**Acetyl-CoA carboxylase (RHTO_02004) in Rhodotorula toruloides**

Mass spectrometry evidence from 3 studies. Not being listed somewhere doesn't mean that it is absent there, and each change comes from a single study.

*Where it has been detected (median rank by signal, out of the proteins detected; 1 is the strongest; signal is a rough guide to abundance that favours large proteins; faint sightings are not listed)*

  cultured cells  no. 410 of 2800 (3 studies, 22 to 950)

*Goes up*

  120 h stationary phase vs 48 h exponential phase — Rhodotorula toruloides cells grown on xylose in batch bioreactors — 2.4-fold (n=3)
  168 h late stationary phase vs 48 h exponential phase — Rhodotorula toruloides cells grown on xylose in batch bioreactors — 1.7-fold (n=3)
  adapted strain with 20 mmol/L H2O2 (171 h) vs parental strain without H2O2 (168 h), both in late stationary phase — Rhodotorula toruloides cells grown on xylose in batch bioreactors — 1.5-fold (n=3)